== Fjoh_1747 – Aminotransferase, Flavobacterium johnsoniae ==

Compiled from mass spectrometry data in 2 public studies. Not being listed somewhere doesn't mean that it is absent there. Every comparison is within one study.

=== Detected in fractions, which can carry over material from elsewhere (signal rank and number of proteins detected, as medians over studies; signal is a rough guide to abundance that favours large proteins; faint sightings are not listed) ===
- cultured cells, culture medium: #110 of 1200 (1 study)
- cultured cells, soluble fraction: #260 of 2400 (1 study)
- cultured cells, membranes: #400 of 1600 (1 study)